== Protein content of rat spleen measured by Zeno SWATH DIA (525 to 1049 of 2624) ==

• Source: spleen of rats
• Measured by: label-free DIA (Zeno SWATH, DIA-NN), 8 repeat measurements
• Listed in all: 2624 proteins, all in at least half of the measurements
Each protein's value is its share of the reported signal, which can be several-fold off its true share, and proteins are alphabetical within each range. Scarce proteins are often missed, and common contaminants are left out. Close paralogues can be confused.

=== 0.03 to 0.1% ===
• Amy2 (Pancreatic alpha-amylase)
• Ap2m1 (AP-2 complex subunit mu)
• Cnn3 (Calponin-3)
• Cpa1 (Carboxypeptidase A1)
• Creb1 (Cyclic AMP-responsive element-binding protein 1)
• Cttn (Src substrate cortactin)
• Dnm2 (Dynamin-2)
• Eif4e (Eukaryotic translation initiation factor 4E)
• Eif5 (Eukaryotic translation initiation factor 5)
• Eif6 (Eukaryotic translation initiation factor 6)
• Elavl1 (ELAV-like protein 1)
• Esd (S-formylglutathione hydrolase)
• Fam107b (Protein FAM107B)
• Hemgn (Hemogen)
• Hpx (Hemopexin)
• Hsd17b10 (3-hydroxyacyl-CoA dehydrogenase type-2)
• Hspb1 (Heat shock protein beta-1)
• Itgad (Integrin alpha-D)
• Itpa (Inosine triphosphate pyrophosphatase)
• Lta4h (Leukotriene A-4 hydrolase)
• Nolc1 (Nucleolar and coiled-body phosphoprotein 1)
• Nsfl1c (NSFL1 cofactor p47)
• Nutf2 (Nuclear transport factor 2)
• Pdap1 (28 kDa heat- and acid-stable phosphoprotein)
• Phb2 (Prohibitin-2)
• Plec (Plectin)
• Ppp1ca (Serine/threonine-protein phosphatase PP1-alpha catalytic subunit)
• Psma3 (Proteasome subunit alpha type-3)
• Psmb4 (Proteasome subunit beta type-4)
• Rab10 (Ras-related protein Rab-10)
• Rala (Ras-related protein Ral-A)
• Rpl32 (Large ribosomal subunit protein eL32)
• Rpl37a (Large ribosomal subunit protein eL43)
• Rps15 (Small ribosomal subunit protein uS19)
• Rps29 (Small ribosomal subunit protein uS14)
• Sars1 (Serine--tRNA ligase, cytoplasmic)
• Slc25a4 (ADP/ATP translocase 1)
• Sptan1 (Spectrin alpha chain, non-erythrocytic 1)
• Tfrc (Transferrin receptor protein 1)
• Tmed9 (Transmembrane emp24 domain-containing protein 9)
• Tmsb10 (Thymosin beta-10)
• Top1 (DNA topoisomerase 1)

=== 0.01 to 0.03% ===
• Aars1 (Alanine--tRNA ligase, cytoplasmic)
• Abcf1 (ATP-binding cassette sub-family F member 1)
• Acaa1a (3-ketoacyl-CoA thiolase A, peroxisomal)
• Acaa2 (3-ketoacyl-CoA thiolase, mitochondrial)
• Acadl (Long-chain specific acyl-CoA dehydrogenase, mitochondrial)
• Acadm (Medium-chain specific acyl-CoA dehydrogenase, mitochondrial)
• Acly (ATP-citrate synthase)
• Aco1 (Cytoplasmic aconitate hydratase)
• Acot2 (Acyl-coenzyme A thioesterase 2, mitochondrial)
• Acot8 (Acyl-coenzyme A thioesterase 8)
• Acp5 (Tartrate-resistant acid phosphatase type 5)
• Acsf2 (Medium-chain acyl-CoA ligase ACSF2, mitochondrial)
• Acsm5 (Acyl-coenzyme A synthetase ACSM5, mitochondrial)
• Actr1a (Alpha-centractin)
• Ada (Adenosine deaminase)
• Add1 (Alpha-adducin)
• Adh5 (Alcohol dehydrogenase class-3)
• Adk (Adenosine kinase)
• Aga (N(4)-(Beta-N-acetylglucosaminyl)-L-asparaginase)
• Ak3 (GTP:AMP phosphotransferase AK3, mitochondrial)
• Akap12 (A-kinase anchor protein 12)
• Akr1e2 (1,5-anhydro-D-fructose reductase)
• Alad (Delta-aminolevulinic acid dehydratase)
• Aldh16a1 (Aldehyde dehydrogenase family 16 member A1)
• Ampd2 (AMP deaminase 2)
• Anxa4 (Annexin A4)
• Ap1b1 (AP-1 complex subunit beta-1)
• Ap1m1 (AP-1 complex subunit mu-1)
• Ap2a2 (AP-2 complex subunit alpha-2)
• Ap2b1 (AP-2 complex subunit beta)
• Ap2s1 (AP-2 complex subunit sigma)
• Apeh (Acylamino-acid-releasing enzyme)
• Apex1 (DNA repair nuclease/redox regulator APEX1)
• Apoa2 (Apolipoprotein A-II)
• Apoa4 (Apolipoprotein A-IV)
• Apob (Apolipoprotein B-100)
• Apoh (Beta-2-glycoprotein 1)
• Arcn1 (Coatomer subunit delta)
• Arf2 (ADP-ribosylation factor 2)
• Arf4 (ADP-ribosylation factor 4)
• Arf6 (ADP-ribosylation factor 6)
• Arglu1 (Arginine and glutamate-rich protein 1)
• Arhgap17 (Rho GTPase-activating protein 17)
• Arhgef1 (Rho guanine nucleotide exchange factor 1)
• Arl6ip5 (PRA1 family protein 3)
• Arl8b (ADP-ribosylation factor-like protein 8B)
• Arpc1a (Actin-related protein 2/3 complex subunit 1A)
• Arpc5l (Actin-related protein 2/3 complex subunit 5-like protein)
• Arpp19 (cAMP-regulated phosphoprotein 19)
• Asah1 (Acid ceramidase)
• Atp2a2 (Sarcoplasmic/endoplasmic reticulum calcium ATPase 2)
• Atp5f1e (ATP synthase F(1) complex subunit epsilon, mitochondrial)
• Atp5me (ATP synthase F(0) complex subunit e, mitochondrial)
• Atp5pb (ATP synthase peripheral stalk subunit b, mitochondrial)
• Atp6v1b2 (V-type proton ATPase subunit B, brain isoform)
• Atp6v1e1 (V-type proton ATPase subunit E 1)
• Atp6v1f (V-type proton ATPase subunit F)
• Bag6 (Large proline-rich protein BAG6)
• Bid (BH3-interacting domain death agonist)
• Bin2 (Bridging integrator 2)
• Blmh (Bleomycin hydrolase)
• Bsg (Basigin)
• Cacybp (Calcyclin-binding protein)
• Camk2a (Calcium/calmodulin-dependent protein kinase type II subunit alpha)
• Camk2d (Calcium/calmodulin-dependent protein kinase type II subunit delta)
• Cand1 (Cullin-associated NEDD8-dissociated protein 1)
• Capn1 (Calpain-1 catalytic subunit)
• Capn2 (Calpain-2 catalytic subunit)
• Capns1 (Calpain small subunit 1)
• Caprin1 (Caprin-1)
• Casp1 (Caspase-1)
• Casp8 (Caspase-8)
• Cast (Calpastatin)
• Cav1 (Caveolin-1)
• Cbr1 (Carbonyl reductase [NADPH] 1)
• Ccdc51 (Mitochondrial potassium channel)
• Cd37 (Leukocyte antigen CD37)
• Cd38 (ADP-ribosyl cyclase/cyclic ADP-ribose hydrolase 1)
• Cd9 (CD9 antigen)
• Cdc5l (Cell division cycle 5-like protein)
• Cdk5 (Cyclin-dependent kinase 5)
• Celf2 (CUGBP Elav-like family member 2)
• Cfap97 (Cilia- and flagella-associated protein 97)
• Cfdp1 (Craniofacial development protein 1)
• Chmp3 (Charged multivesicular body protein 3)
• Cisd1 (CDGSH iron-sulfur domain-containing protein 1)
• Clic4 (Chloride intracellular channel protein 4)
• Cltb (Clathrin light chain B)
• Clu (Clusterin)
• Cnbp (CCHC-type zinc finger nucleic acid binding protein)
• Cnn1 (Calponin-1)
• Cnp (2',3'-cyclic-nucleotide 3'-phosphodiesterase)
• Comt (Catechol O-methyltransferase)
• Copb1 (Coatomer subunit beta)
• Copb2 (Coatomer subunit beta')
• Cops8 (COP9 signalosome complex subunit 8)
• Coro7 (Coronin-7)
• Cpne1 (Copine-1)
• Cr1l (Complement component receptor 1-like protein)
• Creld2 (Protein disulfide isomerase Creld2)
• Crk (Adapter molecule crk)
• Crp (C-reactive protein)
• Csnk2b (Casein kinase II subunit beta)
• Ctnnbl1 (Beta-catenin-like protein 1)
• Ctse (Cathepsin E)
• Ctsl (Procathepsin L)
• Dab2 (Disabled homolog 2)
• Dars1 (Aspartate--tRNA ligase, cytoplasmic)
• Ddb1 (DNA damage-binding protein 1)
• Ddost (Dolichyl-diphosphooligosaccharide--protein glycosyltransferase 48 kDa subunit)
• Ddx1 (ATP-dependent RNA helicase DDX1)
• Ddx21 (Nucleolar RNA helicase 2)
• Ddx39a (ATP-dependent RNA helicase DDX39A)
• Ddx4 (Probable ATP-dependent RNA helicase DDX4)
• Ddx46 (Probable ATP-dependent RNA helicase DDX46)
• Decr1 (2,4-dienoyl-CoA reductase [(3E)-enoyl-CoA-producing], mitochondrial)
• Derpc (Decreased expression in renal and prostate cancer protein)
• Dkc1 (H/ACA ribonucleoprotein complex subunit DKC1)
• Dnaja1 (DnaJ homolog subfamily A member 1)
• Dnaja2 (DnaJ homolog subfamily A member 2)
• Dnajb11 (DnaJ homolog subfamily B member 11)
• Dnm1l (Dynamin-1-like protein)
• Dpp3 (Dipeptidyl peptidase 3)
• Dpp4 (Dipeptidyl peptidase 4)
• Drap1 (Dr1-associated corepressor)
• Dut (Deoxyuridine 5'-triphosphate nucleotidohydrolase)
• Dync1i2 (Cytoplasmic dynein 1 intermediate chain 2)
• Dynll1 (Dynein light chain 1, cytoplasmic)
• Ech1 (Delta(3,5)-Delta(2,4)-dienoyl-CoA isomerase, mitochondrial)
• Echs1 (Enoyl-CoA hydratase, mitochondrial)
• Eci1 (Enoyl-CoA delta isomerase 1, mitochondrial)
• Edf1 (Endothelial differentiation-related factor 1)
• Ehd1 (EH domain-containing protein 1)
• Ehd2 (EH domain-containing protein 2)
• Eif2s1 (Eukaryotic translation initiation factor 2 subunit 1)
• Eif2s3 (Eukaryotic translation initiation factor 2 subunit 3, X-linked)
• Eif3a (Eukaryotic translation initiation factor 3 subunit A)
• Eif3b (Eukaryotic translation initiation factor 3 subunit B)
• Eif3c (Eukaryotic translation initiation factor 3 subunit C)
• Eif3d (Eukaryotic translation initiation factor 3 subunit D)
• Eif3e (Eukaryotic translation initiation factor 3 subunit E)
• Eif3g (Eukaryotic translation initiation factor 3 subunit G)
• Eif3h (Eukaryotic translation initiation factor 3 subunit H)
• Eif3i (Eukaryotic translation initiation factor 3 subunit I)
• Eif3j (Eukaryotic translation initiation factor 3 subunit J)
• Eif4a3 (Eukaryotic initiation factor 4A-III)
• Eif4h (Eukaryotic translation initiation factor 4H)
• Elob (Elongin-B)
• Eloc (Elongin-C)
• Emb (Embigin)
• Entpd2 (Ectonucleoside triphosphate diphosphohydrolase 2)
• Erlin2 (Erlin-2)
• Esyt1 (Extended synaptotagmin-1)
• Etf1 (Eukaryotic peptide chain release factor subunit 1)
• Evl (Ena/VASP-like protein)
• F13a1 (Coagulation factor XIII A chain)
• Fasn (Fatty acid synthase)
• Fbln5 (Fibulin-5)
• Fcgr2 (Low affinity immunoglobulin gamma Fc region receptor II)
• Fcn1 (Ficolin-1)
• Fen1 (Flap endonuclease 1)
• Fetub (Fetuin-B)
• Fhl1 (Four and a half LIM domains protein 1)
• Fkbp4 (Peptidyl-prolyl cis-trans isomerase FKBP4)
• Flot2 (Flotillin-2)
• Fscn1 (Fascin)
• G6pdx (Glucose-6-phosphate 1-dehydrogenase)
• Galk2 (N-acetylgalactosamine kinase)
• Gar1 (H/ACA ribonucleoprotein complex subunit 1)
• Gars1 (Glycine--tRNA ligase)
• Gbp2 (Guanylate-binding protein 2)
• Gc (Vitamin D-binding protein)
• Gclm (Glutamate--cysteine ligase regulatory subunit)
• Gimap4 (GTPase IMAP family member 4)
• Gmfb (Glia maturation factor beta)
• Gmps (GMP synthase [glutamine-hydrolyzing])
• Gnas (Guanine nucleotide-binding protein G(s) subunit alpha isoforms short)
• Gnb3 (Guanine nucleotide-binding protein G(I)/G(S)/G(T) subunit beta-3)
• Got1 (Aspartate aminotransferase, cytoplasmic)
• Grb2 (Growth factor receptor-bound protein 2)
• Gsr (Glutathione reductase)
• Gstm1 (Glutathione S-transferase Mu 1)
• Gstm2 (Glutathione S-transferase Mu 2)
• Gsto1 (Glutathione S-transferase omega-1)
• Gstt2 (Glutathione S-transferase theta-2)
• Gtf2i (General transcription factor II-I)
• Gyg1 (Glycogenin-1)
• Hadh (Hydroxyacyl-coenzyme A dehydrogenase, mitochondrial)
• Hadhb (Trifunctional enzyme subunit beta, mitochondrial)
• Hagh (Hydroxyacylglutathione hydrolase, mitochondrial)
• Hck (Tyrosine-protein kinase HCK)
• Hdac1 (Histone deacetylase 1)
• Hdgfl3 (Hepatoma-derived growth factor-related protein 3)
• Hdlbp (Vigilin)
• Herc4 (Probable E3 ubiquitin-protein ligase HERC4)
• Hk1 (Hexokinase-1)
• Hmga1 (High mobility group protein HMG-I/HMG-Y)
• Hmgn5 (High mobility group nucleosome-binding domain-containing protein 5)
• Hpcal1 (Hippocalcin-like protein 1)
• Hsbp1 (Heat shock factor-binding protein 1)
• Hsd17b4 (Peroxisomal multifunctional enzyme type 2)
• Hsd17b7 (3-keto-steroid reductase/17-beta-hydroxysteroid dehydrogenase 7)
• Hspa1a/Hspa1b (Heat shock 70 kDa protein 1A)
• Hspa2 (Heat shock-related 70 kDa protein 2)
• Hsph1 (Heat shock protein 105 kDa)
• Icam1 (Intercellular adhesion molecule 1)
• Idh1 (Isocitrate dehydrogenase [NADP] cytoplasmic)
• Idh3a (Isocitrate dehydrogenase [NAD] subunit alpha, mitochondrial)
• Idh3B (Isocitrate dehydrogenase [NAD] subunit beta, mitochondrial)
• Idh3g (Isocitrate dehydrogenase [NAD] subunit gamma 1, mitochondrial)
• Ifi30 (Gamma-interferon-inducible lysosomal thiol reductase)
• ifitm3 (Interferon-induced transmembrane protein 3)
• Ift80 (Intraflagellar transport protein 80 homolog)
• Ilf3 (Interleukin enhancer-binding factor 3)
• Immt (MICOS complex subunit Mic60)
• Ist1 (IST1 homolog)
• Itga1 (Integrin alpha-1)
• Ivd (Isovaleryl-CoA dehydrogenase, mitochondrial)
• Jpt1 (Jupiter microtubule associated homolog 1)
• Kalrn (Kalirin)
• Kars1 (Lysine--tRNA ligase)
• Kif5a (Kinesin heavy chain isoform 5A)
• Kif5b (Kinesin-1 heavy chain)
• Kifbp (KIF-binding protein)
• Krt8 (Keratin, type II cytoskeletal 8)
• Lamp2 (Lysosome-associated membrane glycoprotein 2)
• Lamtor1 (Ragulator complex protein LAMTOR1)
• Lbr (Delta(14)-sterol reductase LBR)
• Lgals3 (Galectin-3)
• Limd2 (LIM domain-containing protein 2)
• Lman1 (Protein ERGIC-53)
• Lonp1 (Lon protease homolog, mitochondrial)
• Lrrc8a (Volume-regulated anion channel subunit LRRC8A)
• Lypla1 (Acyl-protein thioesterase 1)
• Lypla2 (Acyl-protein thioesterase 2)
• Lzic (Protein LZIC)
• Macf1 (Microtubule-actin cross-linking factor 1)
• Magoh (Protein mago nashi homolog)
• Manf (Mesencephalic astrocyte-derived neurotrophic factor)
• Map2k1 (Dual specificity mitogen-activated protein kinase kinase 1)
• Mapk1 (Mitogen-activated protein kinase 1)
• Mapk3 (Mitogen-activated protein kinase 3)
• Mapre1 (Microtubule-associated protein RP/EB family member 1)
• Marcks (Myristoylated alanine-rich C-kinase substrate)
• Matr3 (Matrin-3)
• Mcpt8 (Mast cell protease 8)
• Mlec (Malectin)
• Mpst (3-mercaptopyruvate sulfurtransferase)
• Mtdh (Protein LYRIC)
• Mx1 (Interferon-induced GTP-binding protein Mx1)
• Myh10 (Myosin-10)
• Myo1c (Unconventional myosin-Ic)
• Mzb1 (Marginal zone B- and B1-cell-specific protein)
• Naaa (N-acylethanolamine-hydrolyzing acid amidase)
• Naga (Alpha-N-acetylgalactosaminidase)
• Nampt (Nicotinamide phosphoribosyltransferase)
• Nap1l4 (Nucleosome assembly protein 1-like 4)
• Napa (Alpha-soluble NSF attachment protein)
• Ndufs1 (NADH-ubiquinone oxidoreductase 75 kDa subunit, mitochondrial)
• Ndufs4 (NADH dehydrogenase [ubiquinone] iron-sulfur protein 4, mitochondrial)
• Ndufs6 (NADH dehydrogenase [ubiquinone] iron-sulfur protein 6, mitochondrial)
• Ndufv2 (NADH dehydrogenase [ubiquinone] flavoprotein 2, mitochondrial)
• Necap2 (Adaptin ear-binding coat-associated protein 2)
• Nedd4 (E3 ubiquitin-protein ligase NEDD4)
• Nexn (Nexilin)
• Nherf1 (Na(+)/H(+) exchange regulatory cofactor NHE-RF1)
• Nid2 (Nidogen-2)
• Nit1 (Deaminated glutathione amidase)
• Nmes1 (Normal mucosa of esophagus-specific gene 1 protein)
• Nmt1 (Glycylpeptide N-tetradecanoyltransferase 1)
• Nop58 (Nucleolar protein 58)
• Npl (N-acetylneuraminate lyase)
• Nras (GTPase NRas)
• Nsf (Vesicle-fusing ATPase)
• Nucb2 (Nucleobindin-2)
• Nudc (Nuclear migration protein nudC)
• Nudt21 (Cleavage and polyadenylation specificity factor subunit 5)
• Nudt5 (ADP-sugar pyrophosphatase)
• Nup85 (Nuclear pore complex protein Nup85)
• O55006 (Protein RoBo-1)
• Ogdh (2-oxoglutarate dehydrogenase complex component E1)
• Ola1 (Obg-like ATPase 1)
• Oscp1 (Protein OSCP1)
• Otub1 (Ubiquitin thioesterase OTUB1)
• Oxct1 (Succinyl-CoA:3-ketoacid coenzyme A transferase 1, mitochondrial)
• P01836 (Ig kappa chain C region, A allele)
• P16391 (RT1 class I histocompatibility antigen, AA alpha chain)
• P56571 (ES1 protein homolog, mitochondrial)
• Pabpn1l (Embryonic polyadenylate-binding protein 2)
• Pafah1b1 (Platelet-activating factor acetylhydrolase IB subunit alpha)
• Pafah1b2 (Platelet-activating factor acetylhydrolase IB subunit alpha2)
• Paics (Bifunctional phosphoribosylaminoimidazole carboxylase/phosphoribosylaminoimidazole succinocarboxamide synthetase)
• Palld (Palladin)
• Parp1 (Poly [ADP-ribose] polymerase 1)
• Pcmt1 (Protein-L-isoaspartate(D-aspartate) O-methyltransferase)
• Pcnp (PEST proteolytic signal-containing nuclear protein)
• Pdcd4 (Programmed cell death protein 4)
• Pdha1 (Pyruvate dehydrogenase E1 component subunit alpha, somatic form, mitochondrial)
• Pdhb (Pyruvate dehydrogenase E1 component subunit beta, mitochondrial)
• Pdlim5 (PDZ and LIM domain protein 5)
• Pdxk (Pyridoxal kinase)
• Pea15 (Astrocytic phosphoprotein PEA-15)
• Pepd (Xaa-Pro dipeptidase)
• Pgrmc1 (Membrane-associated progesterone receptor component 1)
• Phf11 (PHD finger protein 11)
• Phf5a (PHD finger-like domain-containing protein 5A)
• Phgdh (D-3-phosphoglycerate dehydrogenase)
• Picalm (Phosphatidylinositol-binding clathrin assembly protein)
• Pip4k2a (Phosphatidylinositol 5-phosphate 4-kinase type-2 alpha)
• Pitpna (Phosphatidylinositol transfer protein alpha isoform)
• Plaa (Phospholipase A-2-activating protein)
• Plbd1 (Phospholipase B-like 1)
• Plcg2 (1-phosphatidylinositol 4,5-bisphosphate phosphodiesterase gamma-2)
• Pld3 (5'-3' exonuclease PLD3)
• Plg (Plasminogen)
• Pls3 (Plastin-3)
• Pnlip (Pancreatic triacylglycerol lipase)
• Pno1 (RNA-binding protein PNO1)
• Pon2 (Serum paraoxonase/arylesterase 2)
• Ppm1g (Protein phosphatase 1G)
• Ppp1cb (Serine/threonine-protein phosphatase PP1-beta catalytic subunit)
• Ppp1r12a (Protein phosphatase 1 regulatory subunit 12A)
• Ppp1r7 (Protein phosphatase 1 regulatory subunit 7)
• Ppp2ca (Serine/threonine-protein phosphatase 2A catalytic subunit alpha isoform)
• Ppp2r1b (Serine/threonine-protein phosphatase 2A 65 kDa regulatory subunit A beta isoform)
• Pqbp1 (Polyglutamine-binding protein 1)
• Prelp (Prolargin)
• Prkaca (cAMP-dependent protein kinase catalytic subunit alpha)
• Prkar1a (cAMP-dependent protein kinase type I-alpha regulatory subunit)
• Prkcd (Protein kinase C delta type)
• Prpsap2 (Phosphoribosyl pyrophosphate synthase-associated protein 2)
• Psip1 (PC4 and SFRS1-interacting protein)
• Psmb2 (Proteasome subunit beta type-2)
• Psmb3 (Proteasome subunit beta type-3)
• Psmb7 (Proteasome subunit beta type-7)
• Psmc1 (26S proteasome regulatory subunit 4)
• Psmc2 (26S proteasome regulatory subunit 7)
• Psmc4 (26S proteasome regulatory subunit 6B)
• Psmc5 (26S proteasome regulatory subunit 8)
• Psmd1 (26S proteasome non-ATPase regulatory subunit 1)
• Psmd11 (26S proteasome non-ATPase regulatory subunit 11)
• Psmd13 (26S proteasome non-ATPase regulatory subunit 13)
• Psmd2 (26S proteasome non-ATPase regulatory subunit 2)
• Psmd9 (26S proteasome non-ATPase regulatory subunit 9)
• Psmf1 (Proteasome inhibitor PI31 subunit)
• Ptbp3 (Polypyrimidine tract-binding protein 3)
• Ptk2 (Focal adhesion kinase 1)
• Ptma (Prothymosin alpha)
• Puf60 (Poly(U)-binding-splicing factor PUF60)
• Pura (Transcriptional activator protein Pur-alpha)
• Purb (Transcriptional regulator protein Pur-beta)
• Pygb (Glycogen phosphorylase, brain form)
• Pygl (Glycogen phosphorylase, liver form)
• Qdpr (Dihydropteridine reductase)
• Qki (KH domain-containing RNA-binding protein QKI)
• Rab11fip1 (Rab11 family-interacting protein 1)
• Rab14 (Ras-related protein Rab-14)
• Rab18 (Ras-related protein Rab-18)
• Rab1b (Ras-related protein Rab-1B)
• Rab27a (Ras-related protein Rab-27A)
• Rab27b (Ras-related protein Rab-27B)
• Rab35 (Ras-related protein Rab-35)
• Rap1a (Ras-related protein Rap-1A)
• Rap2b (Ras-related protein Rap-2b)
• Rars1 (Arginine--tRNA ligase, cytoplasmic)
• Rbm3 (RNA-binding protein 3)
• Rbm8a (RNA-binding protein 8A)
• Rbmxl1 (RNA binding motif protein, X-linked-like-1)
• Rbp1 (Retinol-binding protein 1)
• Reep5 (Receptor expression-enhancing protein 5)
• Rnps1 (RNA-binding protein with serine-rich domain 1)
• Rpa2 (Replication protein A 32 kDa subunit)
• Rpl18a (Large ribosomal subunit protein eL20)
• Rpl28 (Large ribosomal subunit protein eL28)
• Rpl29 (Large ribosomal subunit protein eL29)
• Rpl30 (Large ribosomal subunit protein eL30)
• Rpl36a (Large ribosomal subunit protein eL42)
• Rplp1 (Large ribosomal subunit protein P1)
• Rpn1 (Dolichyl-diphosphooligosaccharide--protein glycosyltransferase subunit 1)
• Rpn2 (Dolichyl-diphosphooligosaccharide--protein glycosyltransferase subunit 2)
• Rps24 (Small ribosomal subunit protein eS24)
• Rps27l (Small ribosomal subunit protein eS27-like)
• Rras (Ras-related protein R-Ras)
• RT1-Ba (Rano class II histocompatibility antigen, B alpha chain)
• Rtcb (RNA-splicing ligase RtcB homolog)
• Rtn1 (Reticulon-1)
• Rtn4 (Reticulon-4)
• Ruvbl1 (RuvB-like 1)
• Ryr1 (Ryanodine receptor 1)
• S100a10 (Protein S100-A10)
• Sae1 (SUMO-activating enzyme subunit 1)
• Sar1b (Small COPII coat GTPase SAR1B)
• Scarb2 (Lysosome membrane protein 2)
• Scpep1 (Retinoid-inducible serine carboxypeptidase)
• Sdad1 (Protein SDA1 homolog)
• Sdha (Succinate dehydrogenase [ubiquinone] flavoprotein subunit, mitochondrial)
• Sdhb (Succinate dehydrogenase [ubiquinone] iron-sulfur subunit, mitochondrial)
• Sec22b (Vesicle-trafficking protein SEC22b)
• Sec31a (Protein transport protein Sec31A)
• Septin5 (Septin-5)
• Septin8 (Septin-8)
• Septin9 (Septin-9)
• Serpinb1a (Leukocyte elastase inhibitor A)
• Sgta (Small glutamine-rich tetratricopeptide repeat-containing protein alpha)
• Sh3gl1 (Endophilin-A2)
• Sh3glb1 (Endophilin-B1)
• Sh3kbp1 (SH3 domain-containing kinase-binding protein 1)
• Sirpa (Tyrosine-protein phosphatase non-receptor type substrate 1)
• Smarca4 (SWI/SNF-related matrix-associated actin-dependent regulator of chromatin subfamily A member 4)
• Smc1a (Structural maintenance of chromosomes protein 1A)
• Smndc1 (Survival of motor neuron-related-splicing factor 30)
• Snap23 (Synaptosomal-associated protein 23)
• Snap29 (Synaptosomal-associated protein 29)
• Snrnp200 (U5 small nuclear ribonucleoprotein 200 kDa helicase)
• Snx1 (Sorting nexin-1)
• Snx5 (Sorting nexin-5)
• Sod2 (Superoxide dismutase [Mn], mitochondrial)
• Sord (Sorbitol dehydrogenase)
• Sparc (SPARC)
• Spata6 (Spermatogenesis-associated protein 6)
• Spn (Leukosialin)
• Spr (Sepiapterin reductase)
• Sptbn2 (Spectrin beta chain, non-erythrocytic 2)
• Ssb (Lupus La protein homolog)
• Ssrp1 (FACT complex subunit SSRP1)
• Stim1 (Stromal interaction molecule 1)
• Stk24 (Serine/threonine-protein kinase 24)
• Stmn2 (Stathmin-2)
• Strap (Serine-threonine kinase receptor-associated protein)
• Stx12 (Syntaxin-12)
• Stx7 (Syntaxin-7)
• Sugt1 (Protein SGT1 homolog)
• Syk (Tyrosine-protein kinase SYK)
• Tecr (Very-long-chain enoyl-CoA reductase)
• Thop1 (Thimet oligopeptidase)
• Thy1 (Thy-1 membrane glycoprotein)
• Timm13 (Mitochondrial import inner membrane translocase subunit Tim13)
• Tmed10 (Transmembrane emp24 domain-containing protein 10)
• Tmem109 (Voltage-gated monoatomic cation channel TMEM109)
• Top2a (DNA topoisomerase 2-alpha)
• Tor1aip1 (Torsin-1A-interacting protein 1)
• Tpd52l2 (Tumor protein D54)
• Tpr (Nucleoprotein TPR)
• Tra2b (Transformer-2 protein homolog beta)
• Trappc3 (Trafficking protein particle complex subunit 3)
• Trim3 (Tripartite motif-containing protein 3)
• Tubb3 (Tubulin beta-3 chain)
• Twf1 (Twinfilin-1)
• Txndc12 (Thioredoxin domain-containing protein 12)
• Txnl1 (Thioredoxin-like protein 1)
• Txnrd1 (Thioredoxin reductase 1, cytoplasmic)
• Ube2d2b (Ubiquitin-conjugating enzyme E2 D2B)
• Ubqln1 (Ubiquilin-1)
• Ubtf (Nucleolar transcription factor 1)
• Ubxn1 (UBX domain-containing protein 1)
• Ufc1 (Ubiquitin-fold modifier-conjugating enzyme 1)
• Uggt1 (UDP-glucose:glycoprotein glucosyltransferase 1)
• Uqcrc1 (Cytochrome b-c1 complex subunit 1, mitochondrial)
• Uqcrc2 (Cytochrome b-c1 complex subunit 2, mitochondrial)
• Uqcrfs1 (Cytochrome b-c1 complex subunit Rieske, mitochondrial)
• Uqcrh (Cytochrome b-c1 complex subunit 6, mitochondrial)
• Uqcrq (Cytochrome b-c1 complex subunit 8)
• Urod (Uroporphyrinogen decarboxylase)
• Uso1 (General vesicular transport factor p115)
• Usp2 (Ubiquitin carboxyl-terminal hydrolase 2)
• Usp7 (Ubiquitin carboxyl-terminal hydrolase 7)
• Vamp3 (Vesicle-associated membrane protein 3)
• Vamp8 (Vesicle-associated membrane protein 8)
• Vapb (Vesicle-associated membrane protein-associated protein B)
• Vars1 (Valine--tRNA ligase)
• Vav1 (Proto-oncogene vav)
• Vcam1 (Vascular cell adhesion protein 1)
• Vdac3 (Non-selective voltage-gated ion channel VDAC3)
• Vps26a (Vacuolar protein sorting-associated protein 26A)
• Vps36 (Vacuolar protein-sorting-associated protein 36)
• Vps4a (Vacuolar protein sorting-associated protein 4A)
• Wars1 (Tryptophan--tRNA ligase, cytoplasmic)
• Wbp11 (WW domain-binding protein 11)
• Xdh (Xanthine dehydrogenase/oxidase)
• Xpo1 (Exportin-1)
• Yars1 (Tyrosine--tRNA ligase, cytoplasmic)
• Ybx3 (Y-box-binding protein 3)
• Zranb2 (Zinc finger Ran-binding domain-containing protein 2)